# Rattus norvegicus Pdgfrl, Platelet-derived growth factor receptor-like protein [Q5RJP7]

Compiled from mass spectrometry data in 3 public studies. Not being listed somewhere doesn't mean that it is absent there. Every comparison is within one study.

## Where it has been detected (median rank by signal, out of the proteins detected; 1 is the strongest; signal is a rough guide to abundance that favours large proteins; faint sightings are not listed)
INS-1E cells: #4700 of 10000 (1 study)

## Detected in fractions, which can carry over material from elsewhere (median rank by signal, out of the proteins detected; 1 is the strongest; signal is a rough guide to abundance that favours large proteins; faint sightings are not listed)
INS-1E cells, nucleus: #2300 of 9300 (1 study)

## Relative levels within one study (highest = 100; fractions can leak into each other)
fractions of INS-1E cells: nucleus 100, membranes 53, whole 28

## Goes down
thapsigargin 200 nM (24 h) vs untreated [rat INS-1E insulinoma cells]: 1.4-fold (n=2)

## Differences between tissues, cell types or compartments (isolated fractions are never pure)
defect callus with scaffold vs contralateral bone, non-diabetic rats, 21 days [femoral bone tissue of rats]: 1.4-fold lower (n=4)
membrane fraction vs total lysate [Rattus norvegicus INS-1E cells]: 1.5-fold higher (n=3)
nucleus vs total lysate [Rattus norvegicus INS-1E cells]: 3.3-fold higher (n=3)